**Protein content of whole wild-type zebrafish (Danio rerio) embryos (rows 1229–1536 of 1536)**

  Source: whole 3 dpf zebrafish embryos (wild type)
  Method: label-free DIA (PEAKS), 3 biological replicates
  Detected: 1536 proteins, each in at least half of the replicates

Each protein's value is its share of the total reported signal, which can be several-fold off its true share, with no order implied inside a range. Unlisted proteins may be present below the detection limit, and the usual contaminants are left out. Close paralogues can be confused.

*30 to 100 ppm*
gene	accession	protein_name
a2ml3	A0AB13A9Y3	Alpha-2-macroglobulin precursor
ablim2	A0AB32TYH9	Actin-binding LIM protein 2 isoform X4
acad8	Q7ZYY0	Isobutyryl-CoA dehydrogenase, mitochondrial
acad9	Q1ED16	Complex I assembly factor ACAD9, mitochondrial
actc1a	F1RCB6	Actin alpha cardiac muscle 1a
adam10a	A0A0R4IVX1	Disintegrin and metalloproteinase domain-containing protein 10
add3a	A0A2R8Q5P5	Adducin 3 (gamma) a
afdna	A0A8M9PQ29	Afadin
agla	A0A0R4IV67	Glycogen debranching enzyme
agrn	A0A8M9PKT2	Agrin
agxtb	Q6PHK4	Alanine--glyoxylate aminotransferase
ahsa1b	Q7SXN3	Activator of 90 kDa heat shock protein ATPase homolog 1
aifm4	A0A8M2B3R9	Apoptosis inducing factor mitochondria associated 4 isoform X1
alad	Q568L9	Delta-aminolevulinic acid dehydratase
alcama	A0A2R8PV55	CD166 antigen homolog A
aldh16a1	F1QGP1	Aldehyde dehydrogenase 16 family, member A1
aldh8a1	A9YD19	2-aminomuconic semialdehyde dehydrogenase
ampd3a	A0A8M3BBF1	AMP deaminase
amt	Q5XJA4	Aminomethyltransferase
amy2al1	A0A8M2B5V6	Alpha-amylase
ank3b	A0AB32U1G1	Ankyrin-3 isoform X2
anxa13l	A0AB32U388	Annexin
apool	Q58EI3	MICOS complex subunit
arf5	Q7ZUW4	ADP-ribosylation factor
arfgap2	A0A8M2B5S0	ADP-ribosylation factor GTPase-activating protein 2
atp1b1a	Q6NYH5	Sodium/potassium-transporting ATPase subunit beta
atp2b1a	A0A8M9Q0B2	Calcium-transporting ATPase
atp2b3b	X1WCG5	Calcium-transporting ATPase
atp6ap1a	F1R9A7	ATPase H+ transporting accessory protein 1a precursor
atp6v0a1b	A0A8M3AYX3	V-type proton ATPase subunit a
atxn2	A0A8M3B2P4	Ataxin-2 isoform X1
bckdha	Q4VBU0	2-oxoisovalerate dehydrogenase subunit alpha
bfsp2	A0A286YA92	Beaded filament structural protein 2, phakinin
bin1b	A0A8M3AT25	Myc box-dependent-interacting protein 1
c4b	A0AB13A3K7	Complement C4-B
calb2a	Q6PC44	Calretinin
camk2g1	A0A8M2B2F7	calcium/calmodulin-dependent protein kinase
camk2g2	A0A8M9Q194	calcium/calmodulin-dependent protein kinase
cap2	A0A0R4IXA9	Adenylyl cyclase-associated protein
capn1a	B8A6G0	Calpain-1 catalytic subunit
caprin1b	A0AB32TBR4	Caprin-1b isoform X3
cbx1a	F1QM86	Chromobox homolog 1a (HP1 beta homolog Drosophila)
cbx5	A1L223	Cbx5 protein
cd99	A0AB13AC26	CD99 molecule isoform 4 precursor
cdh2	Q1L8K3	Cdh2 protein
ces2b	A0A8M9PZ17	Uncharacterized protein ces2b
cfi	A0A8M6YYY8	trypsin
chd4b	A0A8M9PC64	DNA helicase
clasp2	A0AB32T5M4	CLIP-associating protein 2 isoform X27
cltcl1	A0AB32TUH8	Clathrin heavy chain
cnn3b	Q32PU2	Calponin
cntn1a	A4JYP8	Cntn1a
cntn2	Q9W675	Contactin-3
col14a1a	A0A8M3AHX6	Collagen alpha-1(XIV) chain isoform X6
col15a1a	A0AB32TKF5	Collagen alpha-1(XVIII) chain
col2a1b	L0S5L0	Collagen type II, alpha-1b
col5a1	A0A8M9PIP9	Collagen alpha-1(V) chain isoform X2
col6a3	A0AB32U315	Collagen alpha-3(VI) chain isoform X2
comp	A0AB13A7I2	Cartilage oligomeric matrix protein isoform 2 precursor
cops4	A0A2R8QL66	COP9 signalosome complex subunit 4
coro7	Q4KMD0	Coronin
cox5ba	Q6IQU9	Cytochrome c oxidase subunit 5B, mitochondrial
cp	Q7ZU12	ferroxidase
crip2	F1QZB0	Cysteine-rich protein 2
cst14a.1	E7EYW5	Cystatin-B
cst14a.2	A7MCL7	Cystatin-B
ctcf	A0AB32T4N5	Transcriptional repressor CTCF
cth	F1QPF7	Cystathionine gamma-lyase
ctnna2	A0A8M2B6X9	Catenin alpha-2
cyfip2	A5A5E1	Cytoplasmic FMR1-interacting protein
czib	B3DJJ8	CXXC motif containing zinc binding protein
dcn	Q803T1	Decorin
ddah2	A5PN62	Dimethylarginine dimethylaminohydrolase 2
ddb1	Q6PGT6	DNA damage-binding protein 1
ddx17	F1QBS1	RNA helicase
ddx39aa	A2AWA1	RNA helicase
dkc1	Q7ZUT3	H/ACA ribonucleoprotein complex subunit DKC1
dnaja3a	Q7ZUW0	DnaJ homolog subfamily A member 3, mitochondrial
dnpep	Q803B5	Aspartyl aminopeptidase
dpysl2a	A0A8M1RM42	Dihydropyrimidinase-related protein 2
dpysl4	A0A0R4IYX8	Dihydropyrimidinase-like 4
drg1	Q7T340	Developmentally-regulated GTP-binding protein 1
dspa	A0AB13A9N6	Desmoplakin-A isoform 1
efemp2a	Q5PR37	EGF-containing fibulin-like extracellular matrix protein 2
eif3m	B2GPT2	Eukaryotic translation initiation factor 3 subunit M
eif4a1b	Q7ZU67	RNA helicase
elob	F1QF30	Elongin-B
emilin3a	A0A8N7UTH2	
eml4	A0A8M6Z9Q6	Echinoderm microtubule-associated protein-like 4
epb41l3b	Q6NSM6	Band 4.1-like protein 3b
erap1b	A0A8M1PE71	Aminopeptidase
fbxo2	B0BLX4	F-box only protein 2
fdps	Q4V916	Farnesyl pyrophosphate synthase
fermt2	A0A2R8QN11	Fermitin family homolog 2
fga	B8A5L6	Fibrinogen alpha chain
flot2b	Q6PFT0	Flotillin
fscn1a	Q08C47	Fascin
ftr86	Q08CC9	FinTRIM family, member 86
gatad2ab	A0A8M2BHR2	GATA zinc finger domain containing 2Ab isoform X5
gipc1	Q6B337	GAIP c-terminus interacting protein 1
glod4	Q66I87	Glyoxalase domain-containing protein 4
gnai2a	Q6TNT8	Guanine nucleotide-binding protein G(i) subunit alpha-2
gnai3	A9JTC8	Adenylate cyclase-inhibiting G alpha protein
gnal2	A0AB13A7V0	Guanine nucleotide binding protein (G protein), alpha activating activity polypeptide, olfactory type 2
gnao1b	Q6P967	Guanine nucleotide-binding protein G(o) subunit alpha
gnas	F1QJX7	Guanine nucleotide-binding protein G(s) subunit alpha
gnat2	Q90WX5	Cone transducin alpha subunit
gnmt	Q6P607	Glycine N-methyltransferase
golga4	E7FEK9	Golgin A4
grhprb	Q6P0V7	Glyoxylate reductase/hydroxypyruvate reductase
gys2	Q5RGX8	Glycogen [starch] synthase
hapln1b	E7FBW8	Hyaluronan and proteoglycan link protein 1
higd2a	Q566Y4	HIG1 domain family member 2A, mitochondrial
hook3	A0A8M6Z0P5	Protein Hook homolog 3
ilf3a	F1QZW7	Interleukin enhancer-binding factor 3a
im:6908808	Q1RM63	Uncharacterized protein LOC449685 precursor
ipo4	F1QIP3	Importin-4
itgb1a	F1QG85	Integrin beta
klhdc4	A0A0R4IHX2	Kelch domain-containing 4
kras	Q6AZA4	small monomeric GTPase
lamb1a	Q8JHV7	Laminin subunit beta-1
ldb3b	Q802V0	LIM domain-binding 3b
LOC100001114	A0A8M2BA22	Microtubule-associated protein
LOC100006895	A0A8M1QLT2	Alpha-2-macroglobulin
LOC100538023	A0A8M9Q7L9	Zona pellucida sperm-binding protein 1/4 Ig-like domain-containing protein
LOC101885668	A0AB32TLD4	Zinc finger protein 879 isoform X1
LOC103909970	A0AB32TDT2	Hyaluronan and proteoglycan link protein 1
LOC108179061	F1QLZ5	SIN3-HDAC complex-associated factor,-like
LOC108183940	A0AB40E8A3	NACHT, LRR and PYD domains-containing protein 12-like
LOC110437720	A0AB32TKC9	WW domain-binding protein 11
LOC137487807	A0AB32T239	Alpha-2-macroglobulin-like
LOC563561	A0A8M3AVR2	Myc box-dependent-interacting protein 1
lsm14ab	A0A0R4IVM1	LSM14A mRNA processing body assembly factor b isoform X1
ly6pge	A0A0R4IGF8	MAC-inhibitory protein
manf	Q08CA7	Mesencephalic astrocyte-derived neurotrophic factor precursor
mapre3b	Q6GMJ3	Microtubule-associated protein RP/EB family member 3
mars1	A0A8M1PDZ5	Methionine--tRNA ligase, cytoplasmic
matn3a	Q68EK6	Matn3a protein
mccc1	A0A0R4IH35	Methylcrotonoyl-CoA carboxylase subunit alpha, mitochondrial
me3	A4QPA0	Malic enzyme
MGC172218	A8KBB5	MGC172218 protein
mybpc3	A0A8M1N978	Myosin-binding protein C, fast-type
myh14	A0A8M2B482	Myosin-10 isoform X1
myh7	F1QZW1	Myosin heavy chain 7
myl6	Q5XJ62	Myosin light polypeptide 6
myl9a	Q5XJB0	Uncharacterized protein LOC450006
myl9b	Q6NVA6	Myosin regulatory light polypeptide 9b
napba	A0A8M1N668	N-ethylmaleimide-sensitive factor attachment protein, beta a
napgb	Q6DGJ7	Gamma-soluble NSF attachment protein
ndufa9a	A8E515	NADH dehydrogenase [ubiquinone] 1 alpha subcomplex subunit 9, mitochondrial
nid2a	A0A8M2BH70	Nidogen-2
nnt2	A0A8M6Z2N7	NAD(P) transhydrogenase, mitochondrial
nova1	A0A8M2BCK7	RNA-binding protein Nova-1 isoform X1
npc1	A0A2R8Q2J0	NPC intracellular cholesterol transporter 1 isoform X1
nsfa	A0A8M9PEX3	Vesicle-fusing ATPase
nup155	A0A8M2BGI9	Nuclear pore complex protein Nup155
nup43	Q6NYF4	Nucleoporin 43
oat	F8W5L3	Ornithine aminotransferase
p3h1	A0A0R4I9E8	procollagen-proline 3-dioxygenase
pabpc4	A0A8M9PE33	Polyadenylate-binding protein
palld	F8W315	Palladin
pdia5	A8WG75	Protein disulfide-isomerase A5
pfdn4	F1R0Z8	Prefoldin subunit 4
pin1	Q6PBX1	Peptidyl-prolyl cis-trans isomerase
pkma	Q7ZVT2	Pyruvate kinase
pmpcb	Q5EB15	Mitochondrial-processing peptidase subunit beta
pnpt1	G5CTT5	polyribonucleotide nucleotidyltransferase
pon3.2	F1R1X3	Paraoxonase
ppp2r1bb	Q642H5	Protein phosphatase 2 (Formerly 2A), regulatory subunit A, beta isoform
ppp2r5ea	Q8AXX6	Serine/threonine protein phosphatase 2A regulatory subunit
ppp3r1a	E9QG20	Calcineurin subunit B type 1
ppp5c	A2VD35	Serine/threonine-protein phosphatase
prdx5	Q502C8	Peroxiredoxin-5
prkar2aa	A9C3T0	cAMP-dependent protein kinase type II-alpha regulatory subunit
prpf6	A0A2R8PWG5	Pre-mRNA-processing factor 6
prpsap1	Q6GML2	Phosphoribosyl pyrophosphate synthase-associated protein 1
prss59	F1Q7G9	Serine protease 16
psmd4a	Q6IQC6	26S proteasome non-ATPase regulatory subunit 4
psmd4b	Q561Y1	26S proteasome non-ATPase regulatory subunit 4
psmd6	Q7ZWE5	26S proteasome non-ATPase regulatory subunit 6
pvalb7	Q1LWD7	Parvalbumin
pygl	A0AB13A8T7	Alpha-1,4 glucan phosphorylase
rab10	Q6DGV5	small monomeric GTPase
rab14l	Q6PE19	Ras-related protein Rab-14
rab1aa	B8JLC8	RAB1A, member RAS oncogene family a
rab5aa	Q7ZUW5	small monomeric GTPase
rac2	Q6IQN5	Rac family small GTPase 2
rap1ab	E7FBI4	Ras-related protein Rap-1b
rap1gds1	A0A8M9Q945	Rap1 GTPase-GDP dissociation stimulator 1
rbm17	Q7ZVN6	Splicing factor 45
rbm39a	Q803H1	RNA-binding motif protein 39a
rbm39b	Q58ER0	RNA-binding motif protein 39b
rcn1	F1R369	Reticulocalbin 1, EF-hand calcium-binding domain
rcvrn3	Q1LUD3	Recoverin 3
rfc2	A0A8M1N4C3	Replication factor C subunit 2
rif1	B0UY57	Replication timing regulatory factor 1
rlbp1b	Q6P027	Cellular retinaldehyde-binding protein b
rnpep	Q6DGD8	Aminopeptidase B
rpl5a	Q7ZUI0	Large ribosomal subunit protein uL18
rtn1b	Q5TZI1	Reticulon
rtn2a	A0A8M2B4B6	Reticulon
rtraf	F1QKI4	RNA transcription, translation and transport factor protein
s100a10b	Q7ZVA4	Protein S100
sae1	A0A8M9Q099	SUMO-activating enzyme subunit 1 isoform X1
scel	A8WHU6	Sciellin
scinlb	A5PMZ3	Macrophage-capping protein
sec13	Q7T2E1	Protein SEC13 homolog
sec22bb	A7MCK9	Sec22bb protein
sec23a	B2GSV7	Protein transport protein SEC23
septin15	A0JMF4	Septin
septin7b	A0AB32T3Z4	Septin
serpinc1	Q8AYE3	Antithrombin-III
setb	A0A8M2B801	SET nuclear proto-oncogene b isoform X1
si:ch211-11k18.4	E7F0T8	Si:ch211-11k18.4
si:ch211-226h8.4	A8WFV0	Gal_Lectin domain-containing protein precursor
si:ch211-243g18.2	F6P9S6	Si:ch211-243g18.2
si:ch211-276i12.9	A0A0R4IC20	Si:ch211-276i12.9
si:dkey-261m9.12	E7F5A4	Histone H1
si:dkey-26g8.5	A7MCR8	MGC174857 protein
si:dkey-88l16.3	A0AB32U1F1	Low-density lipoprotein receptor-related protein 1B
si:dkey-9l20.3	A0AB32TDI3	Uncharacterized protein si:dkey-9l20.3
slc1a3a	Q6P4V2	Amino acid transporter
slc25a22a	F8W494	Mitochondrial glutamate carrier 1
slc27a2a	Q4KMC7	long-chain-fatty-acid--CoA ligase
slc32a1	A1L1T3	Vesicular inhibitory amino acid transporter
slc6a9	Q4FIV7	Transporter
slmapb	Q7ZVP6	Sarcolemma associated protein
snap25b	A0AB32TAJ2	Multifunctional fusion protein
snap91a	A0A8N7T6A8	Clathrin coat assembly protein AP180 isoform X1
snw1	Q6DRP3	SNW domain-containing protein 1
srprb	Q6DGW3	Signal recognition particle receptor subunit beta
stxbp1b	A2BGE0	Syntaxin-binding protein 1
syn2b	A0A0R4IJU5	Synapsin-1
synpo2a	A0A8M3B1N0	Synaptopodin-2
taf6	Q66HZ5	Transcription initiation factor TFIID subunit 6
tcnbb	A2BFS9	Transcobalamin beta b
tes	F1QNJ3	Testin
tgm1l1	A0A2R8QKL9	Protein-glutamine gamma-glutamyltransferase K
thrap3b	Q6NSP0	Thyroid hormone receptor-associated protein 3b
tkta	E7F8S4	Transketolase
tln2a	A0A0R4IIA7	Talin-2a
tmpob	Q503J3	Thymopoietin b
tnpo2a	Q68EK8	Transportin 2 (Importin 3, Karyopherin beta 2b)
tnpo2b	A0A8M9PNK8	Transportin-2
top2b	A0AB32T5X6	DNA topoisomerase 2
trarg1a	A0A8M2B4G6	Trafficking regulator of GLUT4 (SLC2A4) 1a
tuba2	Q6P972	Tubulin alpha chain
tubb5	A0A8M2BKU1	Tubulin beta chain
txnb	Q6DGI6	Thioredoxin
ubap2l	A0A8M9PR82	Ubiquitin-associated protein 2-like isoform X2
ufd1l	Q6DRD5	Ubiquitin recognition factor in ER-associated degradation protein 1
uso1	E7F2J5	General vesicular transport factor p115
vps28	Q6PH25	Vacuolar protein sorting-associated protein 28 homolog
vtnb	A7E2Q3	Vtnb protein
vwa5a	Q66HV5	Zgc:92481
wdr48a	A0AUQ2	Zgc:153492
wdr5	Q7ZTX2	WD repeat domain 5
wu:fa03e10	A0A8M1QV24	Uncharacterized protein wu:fa03e10
wu:fj33a08	Q6PE34	Tubulin beta chain
xrcc5	A0A0R4IB13	X-ray repair cross-complementing protein 5
zc3h7bb	A0A8N7USV6	Zinc finger CCCH domain-containing protein 7B
zfr	A2BGG2	Zinc finger RNA-binding protein
zgc:153867	E9QG86	Zgc:153867
zgc:63587	A0A8M2BJN0	Uncharacterized protein isoform X1
zgc:85932	Q6NW69	Uncharacterized protein LOC405875
znf185	A0JMB8	Zgc:152778

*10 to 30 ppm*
symbol	accession	description
ampd3b	A0A8M2B601	AMP deaminase
ank2b	A0AB32TUW7	Ankyrin-2b isoform X30
arr3b	Q6PBM9	Arrestin-C
atf7ip	F8W5Q4	Activating transcription factor 7-interacting protein 1
cacnb1	A0AB32TH81	Voltage-dependent L-type calcium channel subunit beta-1
cdk1	Q7T3L7	Cyclin-dependent kinase 1
col15a1b	A0A8M3APP4	Collagen, type XV, alpha 1b isoform X1
col4a5	A0A8N7UYU7	Collagen alpha-5(IV) chain precursor
comtd1	A0A8M1NUZ9	Catechol O-methyltransferase domain-containing protein 1 precursor
ctbp2l	Q5BU17	C-terminal-binding protein 2
desmb	A0A8M9QFJ6	Desmin b isoform X1
dnm1b	A0A8M2BCU8	Dynamin-2
dnm3b	A0A8M9PJ56	dynamin GTPase
eif2a	B2GSC5	Eukaryotic translation initiation factor 2A
ela3l	Q504D4	Ela3l protein
emid1	A0A8M2BCG7	EMI domain-containing protein 1 isoform X1
evpll	A0A8M1RFY9	Envoplakin-like protein
gatad2b	A0A8M1N9R4	Transcriptional repressor p66-beta
gnat1	Q90WX6	Guanine nucleotide-binding protein (G protein), alpha transducing activity polypeptide 1
gng2	Q15KE4	Guanine nucleotide-binding protein subunit gamma
napbb	F1Q9P4	N-ethylmaleimide-sensitive factor attachment protein, beta b
ndufs6	Q66I52	NADH dehydrogenase [ubiquinone] iron-sulfur protein 6, mitochondrial
neflb	Q29RE8	Neurofilament light polypeptide
pex19	Q561W9	Peroxisomal biogenesis factor 19
ppp2cab	A0A8M1PFZ9	Serine/threonine-protein phosphatase
prss1	Q561Z7	trypsin
purba	A0A0R4IS70	Purine-rich element-binding protein Ba
rab5ab	Q7ZUG4	small monomeric GTPase
rpl10	A0AB32TH17	Large ribosomal subunit protein uL16 isoform X1
rps15	Q6Q421	40S ribosomal protein S15
septin7a	A0AB32T5I3	Septin
si:ch211-133n4.4	Q08BC3	Si:ch211-133n4.4
si:ch211-212c13.8	A0A8M9PJ22	Alpha-2-macroglobulin
slc1a2b	A0A8N7UZX7	Amino acid transporter
slc3a2b	Q6P3H9	Solute carrier family 3 member 2b
snta1	A0A8M1RLW3	Alpha-1-syntrophin
srsf4	Q802Y1	Serine and arginine-rich-splicing factor 4
tns1a	A0AB32TYM3	Tensin-1 isoform X1
trdn	A0AB32TE64	Triadin isoform X5
uqcc1	Q08CE4	Ubiquinol-cytochrome-c reductase complex assembly factor 1

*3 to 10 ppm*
gene_name	accession	name
atp1a1a.2	Q9DGL4	Sodium/potassium-transporting ATPase subunit alpha
tpm2	A0A8M2B1Q8	Tropomyosin alpha-1 chain